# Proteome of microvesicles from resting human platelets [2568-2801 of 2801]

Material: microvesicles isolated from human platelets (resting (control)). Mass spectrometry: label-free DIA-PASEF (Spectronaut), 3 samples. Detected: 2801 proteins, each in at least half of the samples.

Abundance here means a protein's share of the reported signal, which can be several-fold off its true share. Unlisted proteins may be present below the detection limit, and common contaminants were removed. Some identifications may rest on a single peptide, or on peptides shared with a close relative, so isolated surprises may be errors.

PTRHD1 (Putative peptidyl-tRNA hydrolase PTRHD1) [Q6GMV3]: 11 ppm; MRE11 (Double-strand break repair protein MRE11) [P49959]: 11 ppm; MMS19 (MMS19 nucleotide excision repair protein homolog) [Q96T76]: 11 ppm; DHRS4 (Dehydrogenase/reductase SDR family member 4) [Q9BTZ2]: 11 ppm; PHKA2 (Phosphorylase b kinase regulatory subunit alpha, liver isoform) [P46019]: 10 ppm; CNOT9 (CCR4-NOT transcription complex subunit 9) [Q92600]: 10 ppm; PHACTR2 (Phosphatase and actin regulator 2) [O75167]: 10 ppm; COG6 (Conserved oligomeric Golgi complex subunit 6) [Q9Y2V7]: 10 ppm; UCHL5 (Ubiquitin carboxyl-terminal hydrolase isozyme L5) [Q9Y5K5]: 10 ppm; SNX30 (Sorting nexin-30) [Q5VWJ9]: 10 ppm; SLC35D3 (Solute carrier family 35 member D3) [Q5M8T2]: 10 ppm; CANT1 (Soluble calcium-activated nucleotidase 1) [Q8WVQ1]: 10 ppm; NAA15 (N-alpha-acetyltransferase 15, NatA auxiliary subunit) [Q9BXJ9]: 10 ppm; UBQLN2 (Ubiquilin-2) [Q9UHD9]: 10 ppm; HEATR5B (HEAT repeat-containing protein 5B) [Q9P2D3]: 10 ppm; PAPSS2 (Bifunctional 3'-phosphoadenosine 5'-phosphosulfate synthase 2) [O95340]: 10 ppm.
DPYD (Dihydropyrimidine dehydrogenase [NADP(+)]) [Q12882]: 10 ppm; FHL2 (Four and a half LIM domains protein 2) [Q14192]: 10 ppm; AGTRAP (Type-1 angiotensin II receptor-associated protein) [Q6RW13]: 10 ppm; UBE2Q1 (Ubiquitin-conjugating enzyme E2 Q1) [Q7Z7E8]: 10 ppm; ABCE1 (ATP-binding cassette sub-family E member 1) [P61221]: 10 ppm; PPIL3 (Peptidyl-prolyl cis-trans isomerase-like 3) [Q9H2H8]: 10 ppm; CASP9 (Caspase-9) [P55211]: 10 ppm; ITPRID2 (Protein ITPRID2) [P28290]: 10 ppm; ZNF282 (Zinc finger protein 282) [Q9UDV7]: 10 ppm; KCTD10 (BTB/POZ domain-containing adapter for CUL3-mediated RhoA degradation protein 3) [Q9H3F6]: 10 ppm; SNF8 (Vacuolar-sorting protein SNF8) [Q96H20]: 10 ppm; CARMIL1 (F-actin-uncapping protein LRRC16A) [Q5VZK9]: 10 ppm; HDHD3 (Haloacid dehalogenase-like hydrolase domain-containing protein 3) [Q9BSH5]: 10 ppm; SARS2 (Serine--tRNA ligase, mitochondrial) [Q9NP81]: 10 ppm; ERC1 (ELKS/Rab6-interacting/CAST family member 1) [Q8IUD2]: 9.9 ppm; FAM107B (Protein FAM107B) [Q9H098]: 9.9 ppm.
PTGES2 (Prostaglandin E synthase 2) [Q9H7Z7]: 9.8 ppm; COMTD1 (Catechol O-methyltransferase domain-containing protein 1) [Q86VU5]: 9.8 ppm; PRKAB1 (5'-AMP-activated protein kinase subunit beta-1) [Q9Y478]: 9.8 ppm; TSC1 (Hamartin) [Q92574]: 9.7 ppm; GOLPH3 (Golgi phosphoprotein 3) [Q9H4A6]: 9.7 ppm; NECTIN2 (Nectin-2) [Q92692]: 9.7 ppm; NUTF2 (Nuclear transport factor 2) [P61970]: 9.7 ppm; VKORC1L1 (Vitamin K epoxide reductase complex subunit 1-like protein 1) [Q8N0U8]: 9.7 ppm; ARRB2 (Beta-arrestin-2) [P32121]: 9.7 ppm; SH3PXD2A (SH3 and PX domain-containing protein 2A) [Q5TCZ1]: 9.7 ppm; CNOT11 (CCR4-NOT transcription complex subunit 11) [Q9UKZ1]: 9.7 ppm; VPS53 (Vacuolar protein sorting-associated protein 53 homolog) [Q5VIR6]: 9.6 ppm; OSBPL9 (Oxysterol-binding protein-related protein 9) [Q96SU4]: 9.5 ppm; LYST (Lysosomal-trafficking regulator) [Q99698]: 9.4 ppm; INPP1 (Inositol polyphosphate 1-phosphatase) [P49441]: 9.4 ppm; CAPN7 (Calpain-7) [Q9Y6W3]: 9.4 ppm.
VPS51 (Vacuolar protein sorting-associated protein 51 homolog) [Q9UID3]: 9.4 ppm; EIF4G3 (Eukaryotic translation initiation factor 4 gamma 3) [O43432]: 9.4 ppm; SHOC2 (Leucine-rich repeat protein SHOC-2) [Q9UQ13]: 9.4 ppm; PRB4/PRB3 (Basic salivary proline-rich protein 4) [P10163]: 9.4 ppm; PTRH2 (Peptidyl-tRNA hydrolase 2, mitochondrial) [Q9Y3E5]: 9.4 ppm; GSK3B (Glycogen synthase kinase-3 beta) [P49841]: 9.3 ppm; ARHGAP21 (Rho GTPase-activating protein 21) [Q5T5U3]: 9.3 ppm; CC2D1A (Coiled-coil and C2 domain-containing protein 1A) [Q6P1N0]: 9.3 ppm; ACY1 (Aminoacylase-1) [Q03154]: 9.2 ppm; TRPM4 (Transient receptor potential cation channel subfamily M member 4) [Q8TD43]: 9.2 ppm; ARHGAP44 (Rho GTPase-activating protein 44) [Q17R89]: 9.1 ppm; SUMO2 (Small ubiquitin-related modifier 2) [P61956]: 9.1 ppm; SEC14L5 (SEC14-like protein 5) [O43304]: 9.1 ppm; RANBP9 (Ran-binding protein 9) [Q96S59]: 9.1 ppm; GBA1 (Lysosomal acid glucosylceramidase) [P04062]: 9 ppm; ADO (2-aminoethanethiol dioxygenase) [Q96SZ5]: 9 ppm.
FAHD1 (Oxaloacetate tautomerase FAHD1, mitochondrial) [Q6P587]: 8.9 ppm; STAT6 (Signal transducer and activator of transcription 6) [P42226]: 8.9 ppm; BRCC3 (Lys-63-specific deubiquitinase BRCC36) [P46736]: 8.8 ppm; BLOC1S3 (Biogenesis of lysosome-related organelles complex 1 subunit 3) [Q6QNY0]: 8.8 ppm; ACAA2 (3-ketoacyl-CoA thiolase, mitochondrial) [P42765]: 8.8 ppm; UBE4B (Ubiquitin conjugation factor E4 B) [O95155]: 8.8 ppm; EIF3K (Eukaryotic translation initiation factor 3 subunit K) [Q9UBQ5]: 8.8 ppm; TMEM263 (Transmembrane protein 263) [Q8WUH6]: 8.7 ppm; UQCC1 (Ubiquinol-cytochrome c reductase complex assembly factor 1) [Q9NVA1]: 8.6 ppm; DNAJC9 (DnaJ homolog subfamily C member 9) [Q8WXX5]: 8.6 ppm; L2HGDH (L-2-hydroxyglutarate dehydrogenase, mitochondrial) [Q9H9P8]: 8.6 ppm; MICALL2 (MICAL-like protein 2) [Q8IY33]: 8.5 ppm; DENND4A (C-myc promoter-binding protein) [Q7Z401]: 8.4 ppm; CLEC2L (C-type lectin domain family 2 member L) [P0C7M8]: 8.4 ppm; AP1S1 (AP-1 complex subunit sigma-1A) [P61966]: 8.3 ppm; AASDHPPT (L-aminoadipate-semialdehyde dehydrogenase-phosphopantetheinyl transferase) [Q9NRN7]: 8.3 ppm.
RPA3 (Replication protein A 14 kDa subunit) [P35244]: 8.3 ppm; TTC5 (Tetratricopeptide repeat protein 5) [Q8N0Z6]: 8.3 ppm; TOR2A (Torsin-2A) [Q5JU69]: 8.3 ppm; RNF170 (E3 ubiquitin-protein ligase RNF170) [Q96K19]: 8.2 ppm; FERMT2 (Fermitin family homolog 2) [Q96AC1]: 8.2 ppm; BCS1L (Mitochondrial chaperone BCS1) [Q9Y276]: 8.2 ppm; OCRL (Inositol polyphosphate 5-phosphatase OCRL) [Q01968]: 8.1 ppm; TUT7 (Terminal uridylyltransferase 7) [Q5VYS8]: 8.1 ppm; CLCN3 (H(+)/Cl(-) exchange transporter 3) [P51790]: 8.1 ppm; HDAC5 (Histone deacetylase 5) [Q9UQL6]: 8.1 ppm; YTHDC2 (3'-5' RNA helicase YTHDC2) [Q9H6S0]: 8 ppm; UBAP2L (Ubiquitin-associated protein 2-like) [Q14157]: 8 ppm; CUL4A (Cullin-4A) [Q13619]: 8 ppm; IFT25 (Intraflagellar transport protein 25 homolog) [Q9Y547]: 7.9 ppm; GIPC1 (PDZ domain-containing protein GIPC1) [O14908]: 7.8 ppm; COG1 (Conserved oligomeric Golgi complex subunit 1) [Q8WTW3]: 7.8 ppm.
SNX8 (Sorting nexin-8) [Q9Y5X2]: 7.8 ppm; TBCD (Tubulin-specific chaperone D) [Q9BTW9]: 7.7 ppm; TTC38 (Tetratricopeptide repeat protein 38) [Q5R3I4]: 7.7 ppm; MMP9 (Matrix metalloproteinase-9) [P14780]: 7.7 ppm; GNPNAT1 (Glucosamine 6-phosphate N-acetyltransferase) [Q96EK6]: 7.7 ppm; PIK3R4 (Phosphoinositide 3-kinase regulatory subunit 4) [Q99570]: 7.7 ppm; PPP2R5E (Serine/threonine-protein phosphatase 2A 56 kDa regulatory subunit epsilon isoform) [Q16537]: 7.7 ppm; SEC24A (Protein transport protein Sec24A) [O95486]: 7.7 ppm; ZNF574 (Zinc finger protein 574) [Q6ZN55]: 7.6 ppm; AP2A2 (AP-2 complex subunit alpha-2) [O94973]: 7.6 ppm; RIT1 (GTP-binding protein Rit1) [Q92963]: 7.5 ppm; TRAPPC12 (Trafficking protein particle complex subunit 12) [Q8WVT3]: 7.5 ppm; WDR11 (WD repeat-containing protein 11) [Q9BZH6]: 7.4 ppm; LIAS (Lipoyl synthase, mitochondrial) [O43766]: 7.4 ppm; ATG16L1 (Autophagy-related protein 16-1) [Q676U5]: 7.3 ppm; PPP6R2 (Serine/threonine-protein phosphatase 6 regulatory subunit 2) [O75170]: 7.2 ppm.
HPS1 (BLOC-3 complex member HPS1) [Q92902]: 7.2 ppm; DNAJC7 (DnaJ homolog subfamily C member 7) [Q99615]: 7.2 ppm; STX5 (Syntaxin-5) [Q13190]: 7.1 ppm; LRCH3 (DISP complex protein LRCH3) [Q96II8]: 7.1 ppm; HSPA14 (Heat shock 70 kDa protein 14) [Q0VDF9]: 7.1 ppm; SMR3B (Submaxillary gland androgen-regulated protein 3B) [P02814]: 7 ppm; DYNC1LI2 (Cytoplasmic dynein 1 light intermediate chain 2) [O43237]: 7 ppm; SUMF2 (Inactive C-alpha-formylglycine-generating enzyme 2) [Q8NBJ7]: 7 ppm; UAP1L1 (UDP-N-acetylhexosamine pyrophosphorylase-like protein 1) [Q3KQV9]: 7 ppm; LSM2 (U6 snRNA-associated Sm-like protein LSm2) [Q9Y333]: 7 ppm; AP4S1 (AP-4 complex subunit sigma-1) [Q9Y587]: 7 ppm; UBP1 (Upstream-binding protein 1) [Q9NZI7]: 6.9 ppm; DNAJC10 (DnaJ homolog subfamily C member 10) [Q8IXB1]: 6.9 ppm; SKIC8 (Superkiller complex protein 8) [Q9GZS3]: 6.8 ppm; VAMP3 (Vesicle-associated membrane protein 3) [Q15836]: 6.7 ppm; MAP4K5 (Mitogen-activated protein kinase kinase kinase kinase 5) [Q9Y4K4]: 6.6 ppm.
ABHD17B (Alpha/beta hydrolase domain-containing protein 17B) [Q5VST6]: 6.5 ppm; VPS37A (Vacuolar protein sorting-associated protein 37A) [Q8NEZ2]: 6.5 ppm; ASRGL1 (Isoaspartyl peptidase/L-asparaginase) [Q7L266]: 6.5 ppm; FES (Tyrosine-protein kinase Fes/Fps) [P07332]: 6.5 ppm; GGPS1 (Geranylgeranyl pyrophosphate synthase) [O95749]: 6.4 ppm; PROC (Vitamin K-dependent protein C) [P04070]: 6.4 ppm; RNF214 (RING finger protein 214) [Q8ND24]: 6.4 ppm; FNTA (Protein farnesyltransferase/geranylgeranyltransferase type-1 subunit alpha) [P49354]: 6.4 ppm; ATG4B (Cysteine protease ATG4B) [Q9Y4P1]: 6.3 ppm; NDUFV3 (NADH dehydrogenase [ubiquinone] flavoprotein 3, mitochondrial) [P56181]: 6.3 ppm; ALG1 (Chitobiosyldiphosphodolichol beta-mannosyltransferase) [Q9BT22]: 6.3 ppm; DIP2A (Disco-interacting protein 2 homolog A) [Q14689]: 6.3 ppm; TBCK (TBC domain-containing protein kinase-like protein) [Q8TEA7]: 6.2 ppm; NEDD4 (E3 ubiquitin-protein ligase NEDD4) [P46934]: 6.2 ppm; FITM1 (Fat storage-inducing transmembrane protein 1) [A5D6W6]: 6.1 ppm; DIP2B (Disco-interacting protein 2 homolog B) [Q9P265]: 6.1 ppm.
DNAH17 (Dynein axonemal heavy chain 17) [Q9UFH2]: 6.1 ppm; MARK3 (MAP/microtubule affinity-regulating kinase 3) [P27448]: 6.1 ppm; VTI1A (Vesicle transport through interaction with t-SNAREs homolog 1A) [Q96AJ9]: 6.1 ppm; EVA1B (Protein eva-1 homolog B) [Q9NVM1]: 6 ppm; TBL1XR1 (F-box-like/WD repeat-containing protein TBL1XR1) [Q9BZK7]: 6 ppm; ARMC10 (Armadillo repeat-containing protein 10) [Q8N2F6]: 5.9 ppm; AGO2 (Protein argonaute-2) [Q9UKV8]: 5.7 ppm; SEPHS1 (Selenide, water dikinase 1) [P49903]: 5.7 ppm; MCCC1 (Methylcrotonoyl-CoA carboxylase subunit alpha, mitochondrial) [Q96RQ3]: 5.7 ppm; VAC14 (Protein VAC14 homolog) [Q08AM6]: 5.6 ppm; TMEM165 (Putative divalent cation/proton antiporter TMEM165) [Q9HC07]: 5.5 ppm; GLRX (Glutaredoxin-1) [P35754]: 5.5 ppm; DLG3 (Disks large homolog 3) [Q92796]: 5.5 ppm; DDI2 (Protein DDI1 homolog 2) [Q5TDH0]: 5.5 ppm; HDDC2 (5'-deoxynucleotidase HDDC2) [Q7Z4H3]: 5.4 ppm; ATP6V1C1 (V-type proton ATPase subunit C 1) [P21283]: 5.4 ppm.
SNX24 (Sorting nexin-24) [Q9Y343]: 5.4 ppm; BORCS6 (BLOC-1-related complex subunit 6) [Q96GS4]: 5.3 ppm; TDRD15 (Tudor domain-containing protein 15) [B5MCY1]: 5.3 ppm; ATXN10 (Ataxin-10) [Q9UBB4]: 5.3 ppm; SVIP (Small VCP/p97-interacting protein) [Q8NHG7]: 5.3 ppm; PTP4A3 (Protein tyrosine phosphatase type IVA 3) [O75365]: 5.3 ppm; CDKN1A (Cyclin-dependent kinase inhibitor 1) [P38936]: 5.3 ppm; NUDT2 (Bis(5'-nucleosyl)-tetraphosphatase [asymmetrical]) [P50583]: 5.3 ppm; MPL (Thrombopoietin receptor) [P40238]: 5.2 ppm; RECK (Reversion-inducing cysteine-rich protein with Kazal motifs) [O95980]: 5.2 ppm; LAT2 (Linker for activation of T-cells family member 2) [Q9GZY6]: 5.2 ppm; TRAPPC4 (Trafficking protein particle complex subunit 4) [Q9Y296]: 5.2 ppm; PSMG1 (Proteasome assembly chaperone 1) [O95456]: 5.1 ppm; OLFM1 (Noelin) [Q99784]: 5.1 ppm; HPS4 (BLOC-3 complex member HPS4) [Q9NQG7]: 5.1 ppm; TBC1D22A (TBC1 domain family member 22A) [Q8WUA7]: 5.1 ppm.
GGA1 (ADP-ribosylation factor-binding protein GGA1) [Q9UJY5]: 5 ppm; CDC42BPA (Serine/threonine-protein kinase MRCK alpha) [Q5VT25]: 5 ppm; ZW10 (Centromere/kinetochore protein zw10 homolog) [O43264]: 4.9 ppm; STK25 (Serine/threonine-protein kinase 25) [O00506]: 4.9 ppm; GOLGB1 (Golgin subfamily B member 1) [Q14789]: 4.9 ppm; CDK5 (Cyclin-dependent kinase 5) [Q00535]: 4.7 ppm; AP4B1 (AP-4 complex subunit beta-1) [Q9Y6B7]: 4.7 ppm; PDE2A (cGMP-dependent 3',5'-cyclic phosphodiesterase) [O00408]: 4.7 ppm; VPS50 (Syndetin) [Q96JG6]: 4.6 ppm; PGM3 (Phosphoacetylglucosamine mutase) [O95394]: 4.5 ppm; ADPGK (ADP-dependent glucokinase) [Q9BRR6]: 4.4 ppm; MIOS (GATOR2 complex protein MIOS) [Q9NXC5]: 4.4 ppm; GGT1 (Glutathione hydrolase 1 proenzyme) [P19440]: 4.4 ppm; SEC24B (Protein transport protein Sec24B) [O95487]: 4.4 ppm; GOSR2 (Golgi SNAP receptor complex member 2) [O14653]: 4.3 ppm; ITCH (E3 ubiquitin-protein ligase Itchy homolog) [Q96J02]: 4.3 ppm.
TRIM65 (E3 ubiquitin-protein ligase TRIM65) [Q6PJ69]: 4.3 ppm; STAT2 (Signal transducer and activator of transcription 2) [P52630]: 4.3 ppm; LPGAT1 (Acyl-CoA:lysophosphatidylglycerol acyltransferase 1) [Q92604]: 4.3 ppm; CAMP (Cathelicidin antimicrobial peptide) [P49913]: 4.2 ppm; KLK1 (Kallikrein-1) [P06870]: 4.2 ppm; COG4 (Conserved oligomeric Golgi complex subunit 4) [Q9H9E3]: 4.2 ppm; EIF2B2 (Translation initiation factor eIF2B subunit beta) [P49770]: 4.1 ppm; LCN2 (Neutrophil gelatinase-associated lipocalin) [P80188]: 4.1 ppm; ARFGAP3 (ADP-ribosylation factor GTPase-activating protein 3) [Q9NP61]: 4.1 ppm; MPP7 (MAGUK p55 subfamily member 7) [Q5T2T1]: 4 ppm; SLC29A3 (Equilibrative nucleoside transporter 3) [Q9BZD2]: 4 ppm; TOMM34 (Mitochondrial import receptor subunit TOM34) [Q15785]: 4 ppm; MLKL (Mixed lineage kinase domain-like protein) [Q8NB16]: 4 ppm; IGBP1 (Immunoglobulin-binding protein 1) [P78318]: 4 ppm; PNMA1 (Paraneoplastic antigen Ma1) [Q8ND90]: 4 ppm; IRS2 (Insulin receptor substrate 2) [Q9Y4H2]: 3.9 ppm.
CLASP2 (CLIP-associating protein 2) [O75122]: 3.9 ppm; EPPK1 (Epiplakin) [P58107]: 3.8 ppm; BIRC6 (Dual E2 ubiquitin-conjugating enzyme/E3 ubiquitin-protein ligase BIRC6) [Q9NR09]: 3.8 ppm; SIKE1 (Suppressor of IKBKE 1) [Q9BRV8]: 3.8 ppm; OSBPL11 (Oxysterol-binding protein-related protein 11) [Q9BXB4]: 3.7 ppm; FETUB (Fetuin-B) [Q9UGM5]: 3.6 ppm; KLHL5 (Kelch-like protein 5) [Q96PQ7]: 3.5 ppm; NRBF2 (Nuclear receptor-binding factor 2) [Q96F24]: 3.5 ppm; GRB10 (Growth factor receptor-bound protein 10) [Q13322]: 3.5 ppm; STAB1 (Stabilin-1) [Q9NY15]: 3.3 ppm; WDR7 (WD repeat-containing protein 7) [Q9Y4E6]: 3 ppm; EIF2D (Eukaryotic translation initiation factor 2D) [P41214]: 3 ppm; TMEM104 (Transmembrane protein 104) [Q8NE00]: 3 ppm; SRGAP2 (SLIT-ROBO Rho GTPase-activating protein 2) [O75044]: 2.8 ppm; PPIP5K2 (Inositol hexakisphosphate and diphosphoinositol-pentakisphosphate kinase 2) [O43314]: 2.8 ppm; DYNLRB1 (Dynein light chain roadblock-type 1) [Q9NP97]: 2.6 ppm.
LRRC8B (Volume-regulated anion channel subunit LRRC8B) [Q6P9F7]: 2.6 ppm; MRI1 (Methylthioribose-1-phosphate isomerase) [Q9BV20]: 2.4 ppm; PSME4 (Proteasome activator complex subunit 4) [Q14997]: 2.4 ppm; PELO (Protein pelota homolog) [Q9BRX2]: 2.3 ppm; ELP1 (Elongator complex protein 1) [O95163]: 2.1 ppm; SAV1 (Protein salvador homolog 1) [Q9H4B6]: 1.8 ppm; RDH14 (Retinol dehydrogenase 14) [Q9HBH5]: 1.8 ppm; KCMF1 (E3 ubiquitin-protein ligase KCMF1) [Q9P0J7]: 1.7 ppm; WASH6P (WAS protein family homolog 6) [Q9NQA3]: 1.5 ppm; TBC1D1 (TBC1 domain family member 1) [Q86TI0]: 1.3 ppm.